**Homo sapiens ZNF837 Zinc finger protein 837**

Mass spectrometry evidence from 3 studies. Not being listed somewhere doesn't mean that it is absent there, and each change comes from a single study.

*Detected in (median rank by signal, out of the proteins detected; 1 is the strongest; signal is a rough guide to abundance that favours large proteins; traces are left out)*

embryonic stem cells | rank 3800 of 8900 (1 study)
embryoid bodies | rank 4000 of 8900 (1 study)

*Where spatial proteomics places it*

nucleus | NCI-H1975 cells

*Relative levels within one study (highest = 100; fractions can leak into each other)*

embryonic stem cells 100, embryoid bodies 94, foreskin fibroblasts 24

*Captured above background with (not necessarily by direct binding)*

anti-FLAG pull-downs from human HEK293T cells | FLAG-SCRIB pull-down vs control pull-down | 42× (n=9)

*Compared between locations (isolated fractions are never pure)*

Homo sapiens | foreskin fibroblasts vs HS980 embryonic stem cells | 4.2× lower (n=3)